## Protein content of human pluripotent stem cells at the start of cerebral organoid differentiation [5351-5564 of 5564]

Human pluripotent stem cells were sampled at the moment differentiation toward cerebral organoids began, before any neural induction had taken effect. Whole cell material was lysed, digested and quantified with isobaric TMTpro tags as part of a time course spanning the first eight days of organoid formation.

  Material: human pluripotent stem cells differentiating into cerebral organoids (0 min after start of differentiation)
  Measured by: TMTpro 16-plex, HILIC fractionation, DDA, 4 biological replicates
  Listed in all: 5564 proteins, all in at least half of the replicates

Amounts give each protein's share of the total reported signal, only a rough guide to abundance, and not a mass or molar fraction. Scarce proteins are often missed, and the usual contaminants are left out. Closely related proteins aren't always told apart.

5351. PRKY/PRKX Putative serine/threonine-protein kinase PRKY  3.2 ppm, detected in 3 of 4
5352. ZFP36L2 mRNA decay activator protein ZFP36L2  3.1 ppm, detected in 3 of 4
5353. MYH7 Myosin-7  3.1 ppm, detected in 2 of 4
5354. AUTS2 Autism susceptibility gene 2 protein  3.1 ppm, detected in 3 of 4
5355. CENPI Centromere protein I  3.1 ppm, detected in 3 of 4
5356. NEK3 Serine/threonine-protein kinase Nek3  3.1 ppm, detected in 2 of 4
5357. SLC27A4 Long-chain fatty acid transport protein 4  3.1 ppm, detected in 2 of 4
5358. RNF25 E3 ubiquitin-protein ligase RNF25  3.1 ppm, detected in 3 of 4
5359. ZBED1 E3 SUMO-protein ligase ZBED1  3.1 ppm, detected in 2 of 4
5360. MAML1 Mastermind-like protein 1  3 ppm, detected in 2 of 4
5361. FAM177A1 Protein FAM177A1  3 ppm, detected in 2 of 4
5362. ATP5MJ ATP synthase F(0) complex subunit j, mitochondrial  3 ppm
5363. HEATR5B HEAT repeat-containing protein 5B  3 ppm, detected in 2 of 4
5364. MTMR6 Phosphatidylinositol-3,5-bisphosphate 3-phosphatase MTMR6  3 ppm, detected in 2 of 4
5365. RAPGEF2 Rap guanine nucleotide exchange factor 2  3 ppm, detected in 2 of 4
5366. ZBTB17 Zinc finger and BTB domain-containing protein 17  3 ppm, detected in 3 of 4
5367. ALPK3 Alpha-protein kinase 3  3 ppm, detected in 2 of 4
5368. ABLIM1 Actin-binding LIM protein 1  3 ppm, detected in 3 of 4
5369. SPATA13 Spermatogenesis-associated protein 13  2.9 ppm, detected in 3 of 4
5370. JPH1 Junctophilin-1  2.9 ppm, detected in 2 of 4
5371. PHLDA1 Pleckstrin homology-like domain family A member 1  2.9 ppm, detected in 2 of 4
5372. BRMS1L Breast cancer metastasis-suppressor 1-like protein  2.9 ppm, detected in 2 of 4
5373. ESS2 Splicing factor ESS-2 homolog  2.9 ppm, detected in 2 of 4
5374. IFT140 Intraflagellar transport protein 140 homolog  2.9 ppm, detected in 2 of 4
5375. CASP7 Caspase-7  2.9 ppm, detected in 2 of 4
5376. FLT1 Vascular endothelial growth factor receptor 1  2.9 ppm, detected in 2 of 4
5377. SH3GL2 Endophilin-A1  2.9 ppm
5378. GPRIN1 G protein-regulated inducer of neurite outgrowth 1  2.9 ppm, detected in 3 of 4
5379. DNAJC1 DnaJ homolog subfamily C member 1  2.9 ppm, detected in 3 of 4
5380. LZTS2 Leucine zipper putative tumor suppressor 2  2.9 ppm, detected in 2 of 4
5381. FBXW11 F-box/WD repeat-containing protein 11  2.8 ppm, detected in 2 of 4
5382. CIR1 Corepressor interacting with RBPJ 1  2.8 ppm
5383. FBXO2 F-box only protein 2  2.8 ppm, detected in 2 of 4
5384. STK3 Serine/threonine-protein kinase 3  2.8 ppm, detected in 2 of 4
5385. ZFP91 E3 ubiquitin-protein ligase ZFP91  2.8 ppm, detected in 3 of 4
5386. HEATR5A HEAT repeat-containing protein 5A  2.8 ppm, detected in 2 of 4
5387. TADA3 Transcriptional adapter 3  2.8 ppm, detected in 2 of 4
5388. NOL3 Nucleolar protein 3  2.8 ppm, detected in 2 of 4
5389. SELENOO Protein adenylyltransferase SelO, mitochondrial  2.8 ppm, detected in 2 of 4
5390. XPNPEP3 Xaa-Pro aminopeptidase 3  2.8 ppm, detected in 2 of 4
5391. RPS6KC1 Ribosomal protein S6 kinase delta-1  2.8 ppm, detected in 2 of 4
5392. NIBAN1 Protein Niban 1  2.8 ppm, detected in 3 of 4
5393. FCHO2 F-BAR domain only protein 2  2.7 ppm, detected in 2 of 4
5394. STARD4 StAR-related lipid transfer protein 4  2.7 ppm, detected in 2 of 4
5395. PPM1H Protein phosphatase 1H  2.7 ppm, detected in 2 of 4
5396. TMED2 Transmembrane emp24 domain-containing protein 2  2.7 ppm, detected in 2 of 4
5397. ASPM Abnormal spindle-like microcephaly-associated protein  2.7 ppm, detected in 2 of 4
5398. TRO Trophinin  2.7 ppm, detected in 2 of 4
5399. PNMA1 Paraneoplastic antigen Ma1  2.7 ppm, detected in 2 of 4
5400. GABBR1 Gamma-aminobutyric acid type B receptor subunit 1  2.7 ppm, detected in 2 of 4
5401. CCNT2 Cyclin-T2  2.7 ppm, detected in 2 of 4
5402. EDRF1 Erythroid differentiation-related factor 1  2.7 ppm, detected in 2 of 4
5403. ZMYND11 Zinc finger MYND domain-containing protein 11  2.7 ppm, detected in 2 of 4
5404. NOL8 Nucleolar protein 8  2.6 ppm
5405. ACOT8 Acyl-coenzyme A thioesterase 8  2.6 ppm, detected in 2 of 4
5406. DENND2A DENN domain-containing protein 2A  2.6 ppm, detected in 2 of 4
5407. USP32 Ubiquitin carboxyl-terminal hydrolase 32  2.6 ppm, detected in 2 of 4
5408. CIBAR1 CBY1-interacting BAR domain-containing protein 1  2.6 ppm, detected in 3 of 4
5409. CIAO1 Probable cytosolic iron-sulfur protein assembly protein CIAO1  2.6 ppm, detected in 2 of 4
5410. ZNF414 Zinc finger protein 414  2.6 ppm, detected in 3 of 4
5411. NEK1 Serine/threonine-protein kinase Nek1  2.6 ppm, detected in 2 of 4
5412. SNX25 Sorting nexin-25  2.6 ppm, detected in 2 of 4
5413. KIF16B Kinesin-like protein KIF16B  2.6 ppm, detected in 2 of 4
5414. HINT3 Adenosine 5'-monophosphoramidase HINT3  2.5 ppm, detected in 2 of 4
5415. SH3BGRL2 SH3 domain-binding glutamic acid-rich-like protein 2  2.5 ppm, detected in 2 of 4
5416. ATAD5 ATPase family AAA domain-containing protein 5  2.5 ppm, detected in 2 of 4
5417. DHRS11 Dehydrogenase/reductase SDR family member 11  2.5 ppm
5418. CMTM3 CKLF-like MARVEL transmembrane domain-containing protein 3  2.5 ppm
5419. ATG101 Autophagy-related protein 101  2.5 ppm, detected in 2 of 4
5420. POLL DNA polymerase lambda  2.5 ppm, detected in 2 of 4
5421. HLCS Biotin--protein ligase  2.5 ppm, detected in 2 of 4
5422. NARF Nuclear prelamin A recognition factor  2.5 ppm, detected in 2 of 4
5423. GSDME Gasdermin-E  2.5 ppm, detected in 2 of 4
5424. DAZAP2 DAZ-associated protein 2  2.5 ppm
5425. GUF1 Translation factor GUF1, mitochondrial  2.4 ppm, detected in 2 of 4
5426. SDC1 Syndecan-1  2.4 ppm, detected in 2 of 4
5427. KCNQ2 Potassium voltage-gated channel subfamily KQT member 2  2.4 ppm, detected in 2 of 4
5428. CHST14 Carbohydrate sulfotransferase 14  2.4 ppm, detected in 2 of 4
5429. RALGAPA2 Ral GTPase-activating protein subunit alpha-2  2.3 ppm, detected in 2 of 4
5430. ITPR2 Inositol 1,4,5-trisphosphate-gated calcium channel ITPR2  2.3 ppm, detected in 2 of 4
5431. SELENOS Selenoprotein S  2.3 ppm, detected in 2 of 4
5432. RPH3A Rabphilin-3A  2.3 ppm, detected in 2 of 4
5433. C9orf40 Uncharacterized protein C9orf40  2.3 ppm, detected in 3 of 4
5434. ATAT1 Alpha-tubulin N-acetyltransferase 1  2.3 ppm, detected in 2 of 4
5435. PRKCB Protein kinase C beta type  2.2 ppm
5436. ZNF131 Zinc finger protein 131  2.2 ppm, detected in 2 of 4
5437. NEFH Neurofilament heavy polypeptide  2.2 ppm, detected in 3 of 4
5438. IDO1 Indoleamine 2,3-dioxygenase 1  2.2 ppm, detected in 2 of 4
5439. BOLA1 BolA-like protein 1  2.2 ppm, detected in 2 of 4
5440. ISL1 Insulin gene enhancer protein ISL-1  2.2 ppm, detected in 2 of 4
5441. CPXM1 Probable carboxypeptidase X1  2.1 ppm, detected in 2 of 4
5442. IKBKE Inhibitor of nuclear factor kappa-B kinase subunit epsilon  2.1 ppm
5443. FAAP100 Fanconi anemia core complex-associated protein 100  2.1 ppm, detected in 2 of 4
5444. CD99L2/EBPL CD99 antigen-like protein 2  2.1 ppm, detected in 2 of 4
5445. XRN1 5'-3' exoribonuclease 1  2.1 ppm, detected in 2 of 4
5446. SDR39U1 Epimerase family protein SDR39U1  2.1 ppm, detected in 2 of 4
5447. ING4 Inhibitor of growth protein 4  2.1 ppm, detected in 2 of 4
5448. FAM83D Protein FAM83D  2.1 ppm, detected in 2 of 4
5449. MIEF1 Mitochondrial dynamics protein MIEF1  2 ppm, detected in 2 of 4
5450. TEPSIN AP-4 complex accessory subunit Tepsin  2 ppm, detected in 2 of 4
5451. NOM1 Nucleolar MIF4G domain-containing protein 1  2 ppm, detected in 2 of 4
5452. GPATCH1 G patch domain-containing protein 1  2 ppm, detected in 2 of 4
5453. GAD2/GAD1 Glutamate decarboxylase 2  2 ppm, detected in 2 of 4
5454. SENP7 Sentrin-specific protease 7  2 ppm, detected in 2 of 4
5455. NSD1 Histone-lysine N-methyltransferase, H3 lysine-36 specific  2 ppm, detected in 2 of 4
5456. ATF1 Cyclic AMP-dependent transcription factor ATF-1  2 ppm, detected in 2 of 4
5457. PLEKHA7 Pleckstrin homology domain-containing family A member 7  2 ppm, detected in 2 of 4
5458. AMFR E3 ubiquitin-protein ligase AMFR  2 ppm, detected in 2 of 4
5459. AGA N(4)-(beta-N-acetylglucosaminyl)-L-asparaginase  2 ppm, detected in 2 of 4
5460. ZYG11B Protein zyg-11 homolog B  2 ppm, detected in 2 of 4
5461. MGAT2 Alpha-1,6-mannosyl-glycoprotein 2-beta-N-acetylglucosaminyltransferase  2 ppm, detected in 2 of 4
5462. UNKL Putative E3 ubiquitin-protein ligase UNKL  2 ppm, detected in 2 of 4
5463. ZRSR2 U2 small nuclear ribonucleoprotein auxiliary factor 35 kDa subunit-related protein 2  1.9 ppm, detected in 2 of 4
5464. SYNJ1 Synaptojanin-1  1.9 ppm, detected in 2 of 4
5465. CASP2 Caspase-2  1.9 ppm, detected in 2 of 4
5466. SLX4 Structure-specific endonuclease subunit SLX4  1.9 ppm, detected in 2 of 4
5467. STBD1 Starch-binding domain-containing protein 1  1.9 ppm, detected in 2 of 4
5468. DLG4 Disks large homolog 4  1.9 ppm, detected in 2 of 4
5469. SERPINE2 Glia-derived nexin  1.9 ppm, detected in 2 of 4
5470. CDC42EP4 Cdc42 effector protein 4  1.9 ppm, detected in 2 of 4
5471. KIAA0586 Protein TALPID3  1.9 ppm
5472. SLC35F6 Solute carrier family 35 member F6  1.9 ppm, detected in 3 of 4
5473. FAM118A Protein FAM118A  1.9 ppm, detected in 3 of 4
5474. MMS22L Protein MMS22-like  1.9 ppm, detected in 2 of 4
5475. TSR2 Pre-rRNA-processing protein TSR2 homolog  1.9 ppm, detected in 2 of 4
5476. EMSY BRCA2-interacting transcriptional repressor EMSY  1.9 ppm, detected in 2 of 4
5477. TEX11 Testis-expressed protein 11  1.9 ppm, detected in 2 of 4
5478. ZCCHC7 Zinc finger CCHC domain-containing protein 7  1.9 ppm, detected in 2 of 4
5479. FBN1 Fibrillin-1  1.8 ppm, detected in 2 of 4
5480. DUSP11 RNA/RNP complex-1-interacting phosphatase  1.8 ppm, detected in 2 of 4
5481. KLHL25 Kelch-like protein 25  1.8 ppm, detected in 2 of 4
5482. MEX3D RNA-binding protein MEX3D  1.8 ppm, detected in 2 of 4
5483. TSTD2 Thiosulfate sulfurtransferase/rhodanese-like domain-containing protein 2  1.8 ppm, detected in 3 of 4
5484. TCF20 Transcription factor 20  1.8 ppm, detected in 2 of 4
5485. NUBPL Iron-sulfur cluster transfer protein NUBPL  1.7 ppm, detected in 2 of 4
5486. NEU1 Sialidase-1  1.7 ppm, detected in 2 of 4
5487. PPP1R1C Protein phosphatase 1 regulatory subunit 1C  1.7 ppm, detected in 3 of 4
5488. PLEKHA4 Pleckstrin homology domain-containing family A member 4  1.7 ppm, detected in 2 of 4
5489. GNB4 Guanine nucleotide-binding protein subunit beta-4  1.7 ppm, detected in 2 of 4
5490. PHKG2 Phosphorylase b kinase gamma catalytic chain, liver/testis isoform  1.7 ppm, detected in 2 of 4
5491. ETV6 Transcription factor ETV6  1.7 ppm, detected in 2 of 4
5492. TRIM65 E3 ubiquitin-protein ligase TRIM65  1.7 ppm, detected in 2 of 4
5493. MTMR2 Phosphatidylinositol-3,5-bisphosphate 3-phosphatase MTMR2  1.7 ppm, detected in 2 of 4
5494. CHML Rab proteins geranylgeranyltransferase component A 2  1.7 ppm, detected in 2 of 4
5495. SNUPN Snurportin-1  1.6 ppm, detected in 2 of 4
5496. MTSS1 Protein MTSS 1  1.6 ppm, detected in 2 of 4
5497. SZRD1 SUZ RNA-binding domain-containing  1.6 ppm, detected in 2 of 4
5498. SLC25A17 Peroxisomal membrane protein PMP34  1.6 ppm, detected in 2 of 4
5499. CEP97 Centrosomal protein of 97 kDa  1.6 ppm, detected in 2 of 4
5500. DDX11/DDX11L8/DDX12P ATP-dependent DNA helicase DDX11  1.6 ppm, detected in 2 of 4
5501. TDRP Testis development-related protein  1.6 ppm, detected in 2 of 4
5502. CREBZF CREB/ATF bZIP transcription factor  1.6 ppm, detected in 2 of 4
5503. WDR91 WD repeat-containing protein 91  1.6 ppm, detected in 2 of 4
5504. SEMA4B Semaphorin-4B  1.6 ppm, detected in 2 of 4
5505. USP33 Ubiquitin carboxyl-terminal hydrolase 33  1.6 ppm, detected in 2 of 4
5506. CAMLG Guided entry of tail-anchored proteins factor CAMLG  1.5 ppm, detected in 2 of 4
5507. SGIP1 SH3-containing GRB2-like protein 3-interacting protein 1  1.5 ppm, detected in 2 of 4
5508. TANGO6 Transport and Golgi organization protein 6 homolog  1.5 ppm, detected in 2 of 4
5509. TTYH1 Protein tweety homolog 1  1.5 ppm, detected in 2 of 4
5510. GIT2 ARF GTPase-activating protein GIT2  1.5 ppm, detected in 3 of 4
5511. MICAL3 [F-actin]-monooxygenase MICAL3  1.5 ppm, detected in 2 of 4
5512. GMEB1 Glucocorticoid modulatory element-binding protein 1  1.5 ppm, detected in 2 of 4
5513. SNRK SNF-related serine/threonine-protein kinase  1.5 ppm, detected in 2 of 4
5514. GEMIN2 Gem-associated protein 2  1.5 ppm, detected in 2 of 4
5515. PDZRN3 E3 ubiquitin-protein ligase PDZRN3  1.5 ppm, detected in 2 of 4
5516. ZNF518A Zinc finger protein 518A  1.5 ppm, detected in 3 of 4
5517. NCOA2 Nuclear receptor coactivator 2  1.5 ppm, detected in 2 of 4
5518. VPS13C Intermembrane lipid transfer protein VPS13C  1.5 ppm, detected in 2 of 4
5519. NOL4L Nucleolar protein 4-like  1.4 ppm, detected in 2 of 4
5520. ZFHX3 Zinc finger homeobox protein 3  1.4 ppm, detected in 2 of 4
5521. RAD1 Cell cycle checkpoint protein RAD1  1.3 ppm, detected in 2 of 4
5522. SEMA4D Semaphorin-4D  1.3 ppm, detected in 2 of 4
5523. SUSD2 Sushi domain-containing protein 2  1.3 ppm, detected in 2 of 4
5524. TBCEL Tubulin-specific chaperone cofactor E-like protein  1.3 ppm, detected in 2 of 4
5525. POGLUT3 Protein O-glucosyltransferase 3  1.3 ppm, detected in 2 of 4
5526. FASTKD1 FAST kinase domain-containing protein 1, mitochondrial  1.2 ppm, detected in 2 of 4
5527. NFASC Neurofascin  1.2 ppm, detected in 2 of 4
5528. EXOG Nuclease EXOG, mitochondrial  1.2 ppm, detected in 2 of 4
5529. C1orf50 Uncharacterized protein C1orf50  1.2 ppm, detected in 2 of 4
5530. GDA Guanine deaminase  1.2 ppm, detected in 2 of 4
5531. CRAMP1 Protein cramped-like  1.2 ppm, detected in 2 of 4
5532. COL2A1 Collagen alpha-1(II) chain  1.2 ppm, detected in 3 of 4
5533. SLC22A17 Solute carrier family 22 member 17  1.1 ppm, detected in 2 of 4
5534. NCAN Neurocan core protein  1.1 ppm, detected in 2 of 4
5535. ZBTB16 Zinc finger and BTB domain-containing protein 16  1.1 ppm, detected in 2 of 4
5536. NRK Nik-related protein kinase  1 ppm, detected in 2 of 4
5537. MDP1 Magnesium-dependent phosphatase 1  1 ppm, detected in 2 of 4
5538. ATG9A Autophagy-related protein 9A  1 ppm, detected in 2 of 4
5539. SPDL1 Protein Spindly  1 ppm, detected in 2 of 4
5540. SYN2 Synapsin-2  1 ppm, detected in 2 of 4
5541. PLOD2 Procollagen-lysine,2-oxoglutarate 5-dioxygenase 2  0.98 ppm, detected in 2 of 4
5542. SLC26A6 Solute carrier family 26 member 6  0.98 ppm, detected in 2 of 4
5543. NKTR NK-tumor recognition protein  0.97 ppm, detected in 2 of 4
5544. ARHGAP33 Rho GTPase-activating protein 33  0.94 ppm, detected in 2 of 4
5545. PCDHGA2/PCDHGA9/PCDHGC5/… Protocadherin gamma-A2  0.89 ppm, detected in 3 of 4
5546. ATP6V0C V-type proton ATPase 16 kDa proteolipid subunit c  0.88 ppm, detected in 2 of 4
5547. IPPK Inositol-pentakisphosphate 2-kinase  0.86 ppm, detected in 2 of 4
5548. ZNF697 Zinc finger protein 697  0.79 ppm, detected in 2 of 4
5549. RRAS Ras-related protein R-Ras  0.78 ppm, detected in 2 of 4
5550. TRIM56 E3 ubiquitin-protein ligase TRIM56  0.78 ppm, detected in 2 of 4
5551. SNX29 Sorting nexin-29  0.76 ppm, detected in 2 of 4
5552. AMOTL2 Angiomotin-like protein 2  0.75 ppm, detected in 2 of 4
5553. FAM171A1 Protein FAM171A1  0.71 ppm, detected in 2 of 4
5554. RIOX2 Ribosomal oxygenase 2  0.68 ppm, detected in 2 of 4
5555. REPIN1 DNA-binding protein REPIN1  0.58 ppm, detected in 2 of 4
5556. SRCIN1 SRC kinase signaling inhibitor 1  0.58 ppm, detected in 2 of 4
5557. ATP8A1 Phospholipid-transporting ATPase IA  0.57 ppm, detected in 2 of 4
5558. RAB11A Ras-related protein Rab-11A  0.53 ppm, detected in 2 of 4
5559. MARCHF6 E3 ubiquitin-protein ligase MARCHF6  0.5 ppm, detected in 2 of 4
5560. ANKS1B Ankyrin repeat and sterile alpha motif domain-containing protein 1B  0.47 ppm, detected in 2 of 4
5561. NFATC4 Nuclear factor of activated T-cells, cytoplasmic 4  0.41 ppm, detected in 2 of 4
5562. SLC8A1 Sodium/calcium exchanger 1  0.33 ppm, detected in 2 of 4
5563. NUBP2 Cytosolic Fe-S cluster assembly factor NUBP2  0.29 ppm, detected in 2 of 4
5564. GREM1 Gremlin-1  0.1 ppm, detected in 2 of 4